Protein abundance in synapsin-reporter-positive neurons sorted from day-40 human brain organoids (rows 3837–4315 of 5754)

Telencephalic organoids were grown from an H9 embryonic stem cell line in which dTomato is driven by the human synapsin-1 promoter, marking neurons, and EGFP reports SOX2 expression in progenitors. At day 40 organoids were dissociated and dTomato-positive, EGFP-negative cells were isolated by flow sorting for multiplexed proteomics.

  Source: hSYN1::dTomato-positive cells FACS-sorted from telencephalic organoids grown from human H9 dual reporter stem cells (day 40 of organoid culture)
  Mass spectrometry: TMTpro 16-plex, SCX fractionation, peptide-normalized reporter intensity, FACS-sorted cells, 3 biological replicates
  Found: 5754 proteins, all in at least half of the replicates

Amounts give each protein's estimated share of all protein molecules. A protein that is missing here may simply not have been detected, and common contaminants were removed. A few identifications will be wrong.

| gene | name | amount (ppm) |
| --- | --- | --- |
| TMCC1 | Transmembrane and coiled-coil domains protein 1 | 39 |
| PPP4R1 | Serine/threonine-protein phosphatase 4 regulatory subunit 1 | 39 |
| PKN1 | Serine/threonine-protein kinase N1 | 39 |
| FAH | Fumarylacetoacetase | 39 |
| SRBD1 | S1 RNA-binding domain-containing protein 1 | 39 |
| CHRAC1 | Chromatin accessibility complex protein 1 | 39 |
| NECAB2 | N-terminal EF-hand calcium-binding protein 2 | 39 |
| MAK16 | Protein MAK16 homolog | 39 |
| MED24 | Mediator of RNA polymerase II transcription subunit 24 | 38 |
| UTP23 | rRNA-processing protein UTP23 homolog | 38 |
| ZNF292 | Zinc finger protein 292 | 38 |
| CIZ1 | Cip1-interacting zinc finger protein | 38 |
| BRD8 | Bromodomain-containing protein 8 | 38 |
| RINT1 | RAD50-interacting protein 1 | 38 |
| CPEB4 | Cytoplasmic polyadenylation element-binding protein 4 | 38 |
| APBA2 | Amyloid-beta A4 precursor protein-binding family A member 2 | 38 |
| SKIC2 | Superkiller complex protein 2 | 38 |
| MRM3 | rRNA methyltransferase 3, mitochondrial | 38 |
| ZMIZ1 | Zinc finger MIZ domain-containing protein 1 | 38 |
| SSTR2 | Somatostatin receptor type 2 | 38 |
| EMX2 | Homeobox protein EMX2 | 38 |
| PLXNB2 | Plexin-B2 | 38 |
| NCOR1 | Nuclear receptor corepressor 1 | 38 |
| PRRC2B | Protein PRRC2B | 38 |
| DARS2 | Aspartate--tRNA ligase, mitochondrial | 38 |
| HMGXB4 | HMG domain-containing protein 4 | 38 |
| AMZ2 | Archaemetzincin-2 | 38 |
| TUBGCP2 | Gamma-tubulin complex component 2 | 38 |
| DIP2B | Disco-interacting protein 2 homolog B | 38 |
| PRKAA2 | 5'-AMP-activated protein kinase catalytic subunit alpha-2 | 38 |
| ZC3HAV1L | Zinc finger CCCH-type antiviral protein 1-like | 38 |
| YBEY | Endoribonuclease YbeY | 38 |
| MANBA | Beta-mannosidase | 38 |
| ATL3 | Atlastin-3 | 38 |
| RHOC | Rho-related GTP-binding protein RhoC | 38 |
| DNAJB12 | DnaJ homolog subfamily B member 12 | 38 |
| NOL10 | Nucleolar protein 10 | 38 |
| TAF5 | Transcription initiation factor TFIID subunit 5 | 38 |
| SLC1A3 | Excitatory amino acid transporter 1 | 38 |
| GTF2H2 | General transcription factor IIH subunit 2 | 38 |
| MARK1 | Serine/threonine-protein kinase MARK1 | 38 |
| RBKS | Ribokinase | 38 |
| BRAP | BRCA1-associated protein | 38 |
| GLE1 | mRNA export factor GLE1 | 37 |
| TTC19 | Tetratricopeptide repeat protein 19, mitochondrial | 37 |
| DMXL2 | DmX-like protein 2 | 37 |
| GTF2H1 | General transcription factor IIH subunit 1 | 37 |
| COMMD2 | COMM domain-containing protein 2 | 37 |
| BAG2 | BAG family molecular chaperone regulator 2 | 37 |
| ESYT2 | Extended synaptotagmin-2 | 37 |
| ATN1 | Atrophin-1 | 37 |
| UIMC1 | BRCA1-A complex subunit RAP80 | 37 |
| ATP8A1 | Phospholipid-transporting ATPase IA | 37 |
| NOL11 | Nucleolar protein 11 | 37 |
| FBXO11 | F-box only protein 11 | 37 |
| LYRM9 | LYR motif-containing protein 9 | 37 |
| PFKFB2 | 6-phosphofructo-2-kinase/fructose-2,6-bisphosphatase 2 | 37 |
| NAA30 | N-alpha-acetyltransferase 30 | 37 |
| FTSJ3 | pre-rRNA 2'-O-ribose RNA methyltransferase FTSJ3 | 37 |
| ARMCX1 | Armadillo repeat-containing X-linked protein 1 | 37 |
| PTPN9 | Tyrosine-protein phosphatase non-receptor type 9 | 37 |
| TRIM13 | E3 ubiquitin-protein ligase TRIM13 | 37 |
| PIGU | GPI-anchor transamidase component PIGU | 37 |
| GPT2 | Alanine aminotransferase 2 | 37 |
| ZC3H6 | Zinc finger CCCH domain-containing protein 6 | 37 |
| TAF6L | TAF6-like RNA polymerase II p300/CBP-associated factor-associated factor 65 kDa subunit 6L | 37 |
| PALLD | Palladin | 37 |
| KIAA0930 | Uncharacterized protein KIAA0930 | 37 |
| IQGAP2 | Ras GTPase-activating-like protein IQGAP2 | 37 |
| GRAMD1A | Protein Aster-A | 37 |
| PYGO2 | Pygopus homolog 2 | 37 |
| LRP1 | Prolow-density lipoprotein receptor-related protein 1 | 37 |
| MTR | Methionine synthase | 37 |
| GLCCI1 | Glucocorticoid-induced transcript 1 protein | 37 |
| WDR41 | WD repeat-containing protein 41 | 37 |
| TTC38 | Tetratricopeptide repeat protein 38 | 37 |
| AGTPBP1 | Cytosolic carboxypeptidase 1 | 37 |
| KRR1 | KRR1 small subunit processome component homolog | 36 |
| TMEM115 | Transmembrane protein 115 | 36 |
| SMAD2 | Mothers against decapentaplegic homolog 2 | 36 |
| APTX | Aprataxin | 36 |
| NPC1 | NPC intracellular cholesterol transporter 1 | 36 |
| TMEM9 | Proton-transporting V-type ATPase complex assembly regulator TMEM9 | 36 |
| CCDC92 | Coiled-coil domain-containing protein 92 | 36 |
| CUEDC1 | CUE domain-containing protein 1 | 36 |
| GNE | Bifunctional UDP-N-acetylglucosamine 2-epimerase/N-acetylmannosamine kinase | 36 |
| SCG3 | Secretogranin-3 | 36 |
| REPIN1 | DNA-binding protein REPIN1 | 36 |
| RHOT2 | Mitochondrial Rho GTPase 2 | 36 |
| NBN | Nibrin | 36 |
| MIF4GD | MIF4G domain-containing protein | 36 |
| GCLC | Glutamate--cysteine ligase catalytic subunit | 36 |
| ZW10 | Centromere/kinetochore protein zw10 homolog | 36 |
| INO80E | INO80 complex subunit E | 36 |
| ACTR8 | Actin-related protein 8 | 36 |
| UBE2C | Ubiquitin-conjugating enzyme E2 C | 36 |
| ATG16L1 | Autophagy-related protein 16-1 | 36 |
| DGCR8 | Microprocessor complex subunit DGCR8 | 36 |
| TRPT1 | tRNA 2'-phosphotransferase 1 | 36 |
| OSTM1 | Osteopetrosis-associated transmembrane protein 1 | 36 |
| PAK1IP1 | p21-activated protein kinase-interacting protein 1 | 36 |
| RP2 | Protein XRP2 | 36 |
| TMTC4 | Protein O-mannosyl-transferase TMTC4 | 36 |
| DGLUCY | D-glutamate cyclase, mitochondrial | 36 |
| LRSAM1 | E3 ubiquitin-protein ligase LRSAM1 | 36 |
| ZNF865 | Zinc finger protein 865 | 36 |
| NKIRAS1 | NF-kappa-B inhibitor-interacting Ras-like protein 1 | 36 |
| GPATCH1 | G patch domain-containing protein 1 | 36 |
| CLCN3 | H(+)/Cl(-) exchange transporter 3 | 36 |
| ANAPC7 | Anaphase-promoting complex subunit 7 | 36 |
| GPN1 | GPN-loop GTPase 1 | 36 |
| PRMT3 | Protein arginine N-methyltransferase 3 | 36 |
| CYP20A1 | Cytochrome P450 20A1 | 36 |
| SIRT5 | NAD-dependent protein deacylase sirtuin-5, mitochondrial | 36 |
| CIAO2A | Cytosolic iron-sulfur assembly component 2A | 36 |
| BLOC1S1 | Biogenesis of lysosome-related organelles complex 1 subunit 1 | 36 |
| HEATR1 | HEAT repeat-containing protein 1 | 36 |
| DICER1 | Endoribonuclease Dicer | 35 |
| BID | BH3-interacting domain death agonist | 35 |
| FHIP2A | FHF complex subunit HOOK interacting protein 2A | 35 |
| CADM2 | Cell adhesion molecule 2 | 35 |
| CRTAP | Cartilage-associated protein | 35 |
| ANKRD54 | Ankyrin repeat domain-containing protein 54 | 35 |
| FAM110B | Protein FAM110B | 35 |
| P3H1 | Prolyl 3-hydroxylase 1 | 35 |
| MED25 | Mediator of RNA polymerase II transcription subunit 25 | 35 |
| HSD17B8 | (3R)-3-hydroxyacyl-CoA dehydrogenase | 35 |
| GBF1 | Golgi-specific brefeldin A-resistance guanine nucleotide exchange factor 1 | 35 |
| UHRF1 | E3 ubiquitin-protein ligase UHRF1 | 35 |
| SPC24 | Kinetochore protein Spc24 | 35 |
| ZNF48 | Zinc finger protein 48 | 35 |
| PYGO1 | Pygopus homolog 1 | 35 |
| UNG | Uracil-DNA glycosylase | 35 |
| TSC2 | Tuberin | 35 |
| MRI1 | Methylthioribose-1-phosphate isomerase | 35 |
| SPRYD7 | SPRY domain-containing protein 7 | 35 |
| RAD17 | Cell cycle checkpoint protein RAD17 | 35 |
| CDC27 | Cell division cycle protein 27 homolog | 35 |
| NPTXR | Neuronal pentraxin receptor | 35 |
| MLYCD | Malonyl-CoA decarboxylase, mitochondrial | 35 |
| MOSPD2 | Motile sperm domain-containing protein 2 | 35 |
| TANC2 | Protein TANC2 | 35 |
| GEMIN2 | Gem-associated protein 2 | 35 |
| PTBP3 | Polypyrimidine tract-binding protein 3 | 35 |
| H6PD | GDH/6PGL endoplasmic bifunctional protein | 35 |
| HSPA14 | Heat shock 70 kDa protein 14 | 35 |
| BAZ1A | Bromodomain adjacent to zinc finger domain protein 1A | 35 |
| PITPNM1 | Membrane-associated phosphatidylinositol transfer protein 1 | 35 |
| UCKL1 | Uridine-cytidine kinase-like 1 | 35 |
| GMIP | GEM-interacting protein | 35 |
| CENPM | Centromere protein M | 35 |
| ZNF668 | Zinc finger protein 668 | 35 |
| RPIA | Ribose-5-phosphate isomerase | 35 |
| AK6 | Adenylate kinase isoenzyme 6 | 35 |
| PLCB1 | 1-phosphatidylinositol 4,5-bisphosphate phosphodiesterase beta-1 | 35 |
| PPFIA2 | Liprin-alpha-2 | 35 |
| DAAM1 | Disheveled-associated activator of morphogenesis 1 | 35 |
| DAB2IP | Disabled homolog 2-interacting protein | 35 |
| ZEB1 | Zinc finger E-box-binding homeobox 1 | 35 |
| IRF2BP2 | Interferon regulatory factor 2-binding protein 2 | 35 |
| CXXC5 | CXXC-type zinc finger protein 5 | 35 |
| AP3B1 | AP-3 complex subunit beta-1 | 35 |
| WDR7 | WD repeat-containing protein 7 | 35 |
| GPRASP2 | G-protein coupled receptor-associated sorting protein 2 | 35 |
| TAF10 | Transcription initiation factor TFIID subunit 10 | 35 |
| ZC3H7A | Zinc finger CCCH domain-containing protein 7A | 35 |
| HSPA12A | Heat shock 70 kDa protein 12A | 34 |
| ATRAID | All-trans retinoic acid-induced differentiation factor | 34 |
| ULK3 | Serine/threonine-protein kinase ULK3 | 34 |
| EPB41L2 | Band 4.1-like protein 2 | 34 |
| MPV17 | Mitochondrial inner membrane protein Mpv17 | 34 |
| GPC2 | Glypican-2 | 34 |
| UNC45A | Protein unc-45 homolog A | 34 |
| EMC7 | Endoplasmic reticulum membrane protein complex subunit 7 | 34 |
| ATAD2B | ATPase family AAA domain-containing protein 2B | 34 |
| SCRT2 | Transcriptional repressor scratch 2 | 34 |
| TATDN3 | Deoxyribonuclease TATDN3 | 34 |
| DIMT1 | Dimethyladenosine transferase | 34 |
| DCAF5 | DDB1- and CUL4-associated factor 5 | 34 |
| MTPAP | Poly(A) RNA polymerase, mitochondrial | 34 |
| WIPF2 | WAS/WASL-interacting protein family member 2 | 34 |
| ZNF362 | Zinc finger protein 362 | 34 |
| WDR91 | WD repeat-containing protein 91 | 34 |
| CDK19 | Cyclin-dependent kinase 19 | 34 |
| RRP12 | RRP12-like protein | 34 |
| CPPED1 | Serine/threonine-protein phosphatase CPPED1 | 34 |
| ATXN3 | Ataxin-3 | 34 |
| ACSS1 | Acetyl-coenzyme A synthetase 2-like, mitochondrial | 34 |
| CAMK2A | Calcium/calmodulin-dependent protein kinase type II subunit alpha | 34 |
| GAK | Cyclin-G-associated kinase | 34 |
| RRAS2 | Ras-related protein R-Ras2 | 34 |
| CAPN5 | Calpain-5 | 34 |
| TACO1 | Translational activator of cytochrome c oxidase 1 | 34 |
| COG1 | Conserved oligomeric Golgi complex subunit 1 | 34 |
| SNX30 | Sorting nexin-30 | 34 |
| IVNS1ABP | Influenza virus NS1A-binding protein | 34 |
| RIF1 | Telomere-associated protein RIF1 | 34 |
| GINS3 | DNA replication complex GINS protein PSF3 | 34 |
| MON2 | Protein MON2 homolog | 34 |
| SFRP1 | Secreted frizzled-related protein 1 | 34 |
| TASOR | Protein TASOR | 34 |
| MCRS1 | Microspherule protein 1 | 34 |
| SLAIN2 | SLAIN motif-containing protein 2 | 34 |
| POLR3C | DNA-directed RNA polymerase III subunit RPC3 | 33 |
| FKBP9 | Peptidyl-prolyl cis-trans isomerase FKBP9 | 33 |
| TRAPPC8 | Trafficking protein particle complex subunit 8 | 33 |
| FBLN1 | Fibulin-1 | 33 |
| SLC35E1 | Solute carrier family 35 member E1 | 33 |
| QRSL1 | Glutamyl-tRNA(Gln) amidotransferase subunit A, mitochondrial | 33 |
| PLOD1 | Procollagen-lysine,2-oxoglutarate 5-dioxygenase 1 | 33 |
| CENPC | Centromere protein C | 33 |
| CCDC43 | Coiled-coil domain-containing protein 43 | 33 |
| LARP4B | La-related protein 4B | 33 |
| BDH1 | D-beta-hydroxybutyrate dehydrogenase, mitochondrial | 33 |
| IBA57 | Iron-sulfur cluster assembly factor IBA57, mitochondrial | 33 |
| EPS15 | Epidermal growth factor receptor substrate 15 | 33 |
| PM20D2 | Xaa-Arg dipeptidase | 33 |
| ITPRIP | Inositol 1,4,5-trisphosphate receptor-interacting protein | 33 |
| NGDN | Neuroguidin | 33 |
| CADM3 | Cell adhesion molecule 3 | 33 |
| MAN2B2 | Epididymis-specific alpha-mannosidase | 33 |
| CCDC167 | Coiled-coil domain-containing protein 167 | 33 |
| SLMAP | Sarcolemmal membrane-associated protein | 33 |
| CHD8 | Chromodomain-helicase-DNA-binding protein 8 | 33 |
| PAK4 | Serine/threonine-protein kinase PAK 4 | 33 |
| ANKS1A | Ankyrin repeat and SAM domain-containing protein 1A | 33 |
| XPR1 | Solute carrier family 53 member 1 | 33 |
| MMS19 | MMS19 nucleotide excision repair protein homolog | 33 |
| METTL13 | eEF1A lysine and N-terminal methyltransferase | 33 |
| MED16 | Mediator of RNA polymerase II transcription subunit 16 | 33 |
| MTCL2 | Microtubule cross-linking factor 2 | 33 |
| PHF12 | PHD finger protein 12 | 33 |
| NAB2 | NGFI-A-binding protein 2 | 33 |
| PRKCE | Protein kinase C epsilon type | 33 |
| ELP3 | Elongator complex protein 3 | 33 |
| ENDOG | Endonuclease G, mitochondrial | 33 |
| ZNF672 | Zinc finger protein 672 | 33 |
| FUCA2 | Plasma alpha-L-fucosidase | 33 |
| NEK9 | Serine/threonine-protein kinase Nek9 | 33 |
| NAA25 | N-alpha-acetyltransferase 25, NatB auxiliary subunit | 33 |
| HECTD3 | E3 ubiquitin-protein ligase HECTD3 | 33 |
| KCTD7 | BTB/POZ domain-containing protein KCTD7 | 33 |
| SUPT7L | STAGA complex 65 subunit gamma | 33 |
| GRAMD4 | GRAM domain-containing protein 4 | 33 |
| ARSB | Arylsulfatase B | 33 |
| CPD | Carboxypeptidase D | 33 |
| SNX24 | Sorting nexin-24 | 33 |
| C2CD5 | C2 domain-containing protein 5 | 33 |
| CRLF3 | Cytokine receptor-like factor 3 | 33 |
| RAB9A | Ras-related protein Rab-9A | 33 |
| CFAP36 | Cilia- and flagella-associated protein 36 | 33 |
| TDRKH | Tudor and KH domain-containing protein | 33 |
| CSNK1E | Casein kinase I isoform epsilon | 33 |
| RBM7 | RNA-binding protein 7 | 33 |
| SDE2 | Splicing regulator SDE2 | 33 |
| INTS11 | Integrator complex subunit 11 | 32 |
| TSPAN7 | Tetraspanin-7 | 32 |
| SCFD2 | Sec1 family domain-containing protein 2 | 32 |
| FSAF1 | 40S small subunit processome assembly factor 1 | 32 |
| ZEB2 | Zinc finger E-box-binding homeobox 2 | 32 |
| KMT2A | Histone-lysine N-methyltransferase 2A | 32 |
| RPP40 | Ribonuclease P protein subunit p40 | 32 |
| SCO1 | Protein SCO1 homolog, mitochondrial | 32 |
| POLR3F | DNA-directed RNA polymerase III subunit RPC6 | 32 |
| ZNF318 | Zinc finger protein 318 | 32 |
| SNX8 | Sorting nexin-8 | 32 |
| CCNL1 | Cyclin-L1 | 32 |
| GMEB1 | Glucocorticoid modulatory element-binding protein 1 | 32 |
| RPS6KA1 | Ribosomal protein S6 kinase alpha-1 | 32 |
| SLC1A2 | Excitatory amino acid transporter 2 | 32 |
| TRIM65 | E3 ubiquitin-protein ligase TRIM65 | 32 |
| ASCC1 | Activating signal cointegrator 1 complex subunit 1 | 32 |
| GTPBP6 | Putative GTP-binding protein 6 | 32 |
| PXYLP1 | 2-phosphoxylose phosphatase 1 | 32 |
| FBXL18 | F-box/LRR-repeat protein 18 | 32 |
| ITGA2 | Integrin alpha-2 | 32 |
| ODR4 | Protein odr-4 homolog | 32 |
| SOS1 | Son of sevenless homolog 1 | 32 |
| TSC1 | Hamartin | 32 |
| STXBP3 | Syntaxin-binding protein 3 | 32 |
| ZNF581 | Zinc finger protein 581 | 32 |
| GNPDA2 | Glucosamine-6-phosphate deaminase 2 | 32 |
| CEPT1 | Choline/ethanolaminephosphotransferase 1 | 32 |
| AACS | Acetoacetyl-CoA synthetase | 32 |
| TADA3 | Transcriptional adapter 3 | 32 |
| PTN | Pleiotrophin | 32 |
| CADM1 | Cell adhesion molecule 1 | 32 |
| FBXW11 | F-box/WD repeat-containing protein 11 | 32 |
| SETD1A | Histone-lysine N-methyltransferase SETD1A | 32 |
| PIAS4 | E3 SUMO-protein ligase PIAS4 | 32 |
| ARHGAP17 | Rho GTPase-activating protein 17 | 32 |
| CROCC | Rootletin | 32 |
| CDK6 | Cyclin-dependent kinase 6 | 32 |
| HERC4 | Probable E3 ubiquitin-protein ligase HERC4 | 32 |
| IDUA | Alpha-L-iduronidase | 32 |
| INTS1 | Integrator complex subunit 1 | 32 |
| PROSER1 | Proline and serine-rich protein 1 | 32 |
| CHEK2 | Serine/threonine-protein kinase Chk2 | 32 |
| SHOC2 | Leucine-rich repeat protein SHOC-2 | 32 |
| DAPK3 | Death-associated protein kinase 3 | 32 |
| STX17 | Syntaxin-17 | 32 |
| SOX9 | Transcription factor SOX-9 | 32 |
| PLOD3 | Multifunctional procollagen lysine hydroxylase and glycosyltransferase LH3 | 32 |
| KDM3A | Lysine-specific demethylase 3A | 32 |
| GFER | FAD-linked sulfhydryl oxidase ALR | 32 |
| ZNF280C | Zinc finger protein 280C | 32 |
| STAT5B | Signal transducer and activator of transcription 5B | 32 |
| NCAPD2 | Condensin complex subunit 1 | 31 |
| SOX12 | Transcription factor SOX-12 | 31 |
| SRGAP1 | SLIT-ROBO Rho GTPase-activating protein 1 | 31 |
| CACNB3 | Voltage-dependent L-type calcium channel subunit beta-3 | 31 |
| ZNF711 | Zinc finger protein 711 | 31 |
| CDK7 | Cyclin-dependent kinase 7 | 31 |
| RERE | Arginine-glutamic acid dipeptide repeats protein | 31 |
| ORC4 | Origin recognition complex subunit 4 | 31 |
| VCAN | Versican core protein | 31 |
| EPDR1 | Mammalian ependymin-related protein 1 | 31 |
| DCTD | Deoxycytidylate deaminase | 31 |
| ROCK1 | Rho-associated protein kinase 1 | 31 |
| BRPF1 | Peregrin | 31 |
| TBCK | TBC domain-containing protein kinase-like protein | 31 |
| FLNC | Filamin-C | 31 |
| APOE | Apolipoprotein E | 31 |
| SRFBP1 | Serum response factor-binding protein 1 | 31 |
| ATPAF1 | ATP synthase mitochondrial F1 complex assembly factor 1 | 31 |
| RNF13 | E3 ubiquitin-protein ligase RNF13 | 31 |
| POLR1F | DNA-directed RNA polymerase I subunit RPA43 | 31 |
| NEU1 | Sialidase-1 | 31 |
| FIZ1 | Flt3-interacting zinc finger protein 1 | 31 |
| YRDC | Threonylcarbamoyl-AMP synthase | 31 |
| ATP1B2 | Sodium/potassium-transporting ATPase subunit beta-2 | 31 |
| PRKAB1 | 5'-AMP-activated protein kinase subunit beta-1 | 31 |
| CLVS2 | Clavesin-2 | 31 |
| GOLGA7 | Golgin subfamily A member 7 | 31 |
| LAGE3 | EKC/KEOPS complex subunit LAGE3 | 31 |
| KLF12 | Krueppel-like factor 12 | 31 |
| CERT1 | Ceramide transfer protein | 31 |
| PKNOX1 | Homeobox protein PKNOX1 | 31 |
| SFXN4 | Sideroflexin-4 | 31 |
| ARHGAP5 | Rho GTPase-activating protein 5 | 31 |
| ZNF800 | Zinc finger protein 800 | 31 |
| EARS2 | Nondiscriminating glutamyl-tRNA synthetase EARS2, mitochondrial | 31 |
| DDX10 | Probable ATP-dependent RNA helicase DDX10 | 31 |
| RAPH1 | Ras-associated and pleckstrin homology domains-containing protein 1 | 31 |
| ADGRG1 | Adhesion G-protein coupled receptor G1 | 31 |
| MICALL1 | MICAL-like protein 1 | 31 |
| PRIM1 | DNA primase small subunit | 31 |
| MCM3AP | Germinal-center associated nuclear protein | 31 |
| MTARC1 | Mitochondrial amidoxime-reducing component 1 | 31 |
| GATB | Glutamyl-tRNA(Gln) amidotransferase subunit B, mitochondrial | 31 |
| PLPP3 | Phospholipid phosphatase 3 | 31 |
| INTS5 | Integrator complex subunit 5 | 31 |
| SCRT1 | Transcriptional repressor scratch 1 | 31 |
| OS9 | Protein OS-9 | 31 |
| KXD1 | KxDL motif-containing protein 1 | 31 |
| WASF2 | Actin-binding protein WASF2 | 31 |
| GTPBP10 | GTP-binding protein 10 | 30 |
| THTPA | Thiamine-triphosphatase | 30 |
| KTI12 | Protein KTI12 homolog | 30 |
| PCK2 | Phosphoenolpyruvate carboxykinase [GTP], mitochondrial | 30 |
| MAP2K7 | Dual specificity mitogen-activated protein kinase kinase 7 | 30 |
| HLTF | Helicase-like transcription factor | 30 |
| FRMD4A | FERM domain-containing protein 4A | 30 |
| WASHC5 | WASH complex subunit 5 | 30 |
| TBC1D9B | TBC1 domain family member 9B | 30 |
| CAMKK2 | Calcium/calmodulin-dependent protein kinase kinase 2 | 30 |
| KAT5 | Histone acetyltransferase KAT5 | 30 |
| SPARC | SPARC | 30 |
| PMS2 | Mismatch repair endonuclease PMS2 | 30 |
| MAP3K7 | Mitogen-activated protein kinase kinase kinase 7 | 30 |
| ZGPAT | Zinc finger CCCH-type with G patch domain-containing protein | 30 |
| ACADS | Short-chain specific acyl-CoA dehydrogenase, mitochondrial | 30 |
| PI4KB | Phosphatidylinositol 4-kinase beta | 30 |
| PEG10 | Retrotransposon-derived protein PEG10 | 30 |
| IKBIP | Inhibitor of nuclear factor kappa-B kinase-interacting protein | 30 |
| GPRIN1 | G protein-regulated inducer of neurite outgrowth 1 | 30 |
| SMARCA2 | SWI/SNF-related matrix-associated actin-dependent regulator of chromatin subfamily A member 2 | 30 |
| TRIM25 | E3 ubiquitin/ISG15 ligase TRIM25 | 30 |
| SBF1 | Myotubularin-related protein 5 | 30 |
| VPS39 | Vam6/Vps39-like protein | 30 |
| RANGRF | Ran guanine nucleotide release factor | 30 |
| WDR89 | WD repeat-containing protein 89 | 30 |
| SNIP1 | Smad nuclear-interacting protein 1 | 30 |
| JAM3 | Junctional adhesion molecule C | 30 |
| IDS | Iduronate 2-sulfatase | 30 |
| NUDT19 | Acyl-coenzyme A diphosphatase NUDT19 | 30 |
| ISG15 | Ubiquitin-like protein ISG15 | 30 |
| KLHL25 | Kelch-like protein 25 | 30 |
| APBA1 | Amyloid-beta A4 precursor protein-binding family A member 1 | 30 |
| RRAGB | Ras-related GTP-binding protein B | 30 |
| RBM18 | Probable RNA-binding protein 18 | 30 |
| CUSTOS | Protein CUSTOS | 30 |
| IPO8 | Importin-8 | 30 |
| ANKRD50 | Ankyrin repeat domain-containing protein 50 | 30 |
| ANKRD44 | Serine/threonine-protein phosphatase 6 regulatory ankyrin repeat subunit B | 30 |
| ANXA11 | Annexin A11 | 30 |
| AKT2 | RAC-beta serine/threonine-protein kinase | 30 |
| MTMR6 | Phosphatidylinositol-3,5-bisphosphate 3-phosphatase MTMR6 | 30 |
| DNAJC13 | DnaJ homolog subfamily C member 13 | 30 |
| CTNND2 | Catenin delta-2 | 30 |
| TBC1D23 | TBC1 domain family member 23 | 30 |
| SMPD1 | Sphingomyelin phosphodiesterase | 29 |
| ERCC3 | General transcription and DNA repair factor IIH helicase/translocase subunit XPB | 29 |
| STAT3 | Signal transducer and activator of transcription 3 | 29 |
| NUDT12 | NAD-capped RNA hydrolase NUDT12 | 29 |
| BCL9 | B-cell CLL/lymphoma 9 protein | 29 |
| DTNA | Dystrobrevin alpha | 29 |
| POGLUT2 | Protein O-glucosyltransferase 2 | 29 |
| MAEA | E3 ubiquitin-protein transferase MAEA | 29 |
| POU3F2 | POU domain, class 3, transcription factor 2 | 29 |
| THG1L | Probable tRNA(His) guanylyltransferase | 29 |
| MKI67 | Proliferation marker protein Ki-67 | 29 |
| SLC25A46 | Mitochondrial outer membrane protein SLC25A46 | 29 |
| BEND5 | BEN domain-containing protein 5 | 29 |
| CREBBP | CREB-binding protein | 29 |
| OSBPL11 | Oxysterol-binding protein-related protein 11 | 29 |
| FAM117B | Protein FAM117B | 29 |
| UBE2J1 | Ubiquitin-conjugating enzyme E2 J1 | 29 |
| SLC39A6 | Zinc transporter ZIP6 | 29 |
| HARS2 | Histidine--tRNA ligase, mitochondrial | 29 |
| PCM1 | Pericentriolar material 1 protein | 29 |
| SNX9 | Sorting nexin-9 | 29 |
| PARG | Poly(ADP-ribose) glycohydrolase | 29 |
| CLUH | Clustered mitochondria protein homolog | 29 |
| VPS26C | Vacuolar protein sorting-associated protein 26C | 29 |
| ARVCF | Splicing regulator ARVCF | 29 |
| PHF8 | Histone lysine demethylase PHF8 | 29 |
| WASF3 | Actin-binding protein WASF3 | 29 |
| SYT11 | Synaptotagmin-11 | 29 |
| MIEF1 | Mitochondrial dynamics protein MIEF1 | 29 |
| ETFDH | Electron transfer flavoprotein-ubiquinone oxidoreductase, mitochondrial | 29 |
| DNAJC12 | DnaJ homolog subfamily C member 12 | 29 |
| PHF24 | PHD finger protein 24 | 29 |
| HDAC1 | Histone deacetylase 1 | 29 |
| SLU7 | Pre-mRNA-splicing factor SLU7 | 29 |
| KRI1 | Protein KRI1 homolog | 29 |
| MEX3B | RNA-binding protein MEX3B | 29 |
| DDX52 | Probable ATP-dependent RNA helicase DDX52 | 29 |
| PMF1 | Polyamine-modulated factor 1 | 29 |
| STK32C | Serine/threonine-protein kinase 32C | 29 |
| KALRN | Kalirin | 29 |
| TRAPPC13 | Trafficking protein particle complex subunit 13 | 29 |
| GRK2 | Beta-adrenergic receptor kinase 1 | 29 |
| CACTIN | Splicing factor Cactin | 29 |
| HECTD1 | E3 ubiquitin-protein ligase HECTD1 | 29 |
| L3MBTL3 | Lethal(3)malignant brain tumor-like protein 3 | 29 |
| BUD13 | BUD13 homolog | 29 |
| SPG7 | Mitochondrial inner membrane m-AAA protease component paraplegin | 29 |
| SCRN3 | Secernin-3 | 29 |
| HIF1AN | Hypoxia-inducible factor 1-alpha inhibitor | 29 |
| MAU2 | MAU2 chromatid cohesion factor homolog | 29 |
| COQ7 | NADPH-dependent 3-demethoxyubiquinone 3-hydroxylase, mitochondrial | 28 |
| AVL9 | Late secretory pathway protein AVL9 homolog | 28 |
| SCML2 | Sex comb on midleg-like protein 2 | 28 |
| NFS1 | Cysteine desulfurase | 28 |
| ERCC5 | DNA excision repair protein ERCC-5 | 28 |
| GALNT1 | Polypeptide N-acetylgalactosaminyltransferase 1 | 28 |
| TOP3B | DNA topoisomerase 3-beta-1 | 28 |
| C17orf75 | Protein Njmu-R1 | 28 |
| DNAAF5 | Dynein axonemal assembly factor 5 | 28 |
| MCAT | Malonyl-CoA-acyl carrier protein transacylase, mitochondrial | 28 |
| ZNF687 | Zinc finger protein 687 | 28 |
| WDR46 | WD repeat-containing protein 46 | 28 |
| FAAH | Fatty-acid amide hydrolase 1 | 28 |
| APAF1 | Apoptotic protease-activating factor 1 | 28 |
| TBC1D5 | TBC1 domain family member 5 | 28 |
| EAPP | E2F-associated phosphoprotein | 28 |
| SENP7 | Sentrin-specific protease 7 | 28 |
| DMAC2 | Distal membrane-arm assembly complex protein 2 | 28 |
| RAP2B | Ras-related protein Rap-2b | 28 |
| AP5M1 | AP-5 complex subunit mu-1 | 28 |
| NCAN | Neurocan core protein | 28 |
| SLC41A3 | Solute carrier family 41 member 3 | 28 |
| ZC3H10 | Zinc finger CCCH domain-containing protein 10 | 28 |
| CPNE4 | Copine-4 | 28 |
| INTS7 | Integrator complex subunit 7 | 28 |
| GGA3 | ADP-ribosylation factor-binding protein GGA3 | 28 |
| RPS6KA3 | Ribosomal protein S6 kinase alpha-3 | 28 |
| APPL2 | DCC-interacting protein 13-beta | 28 |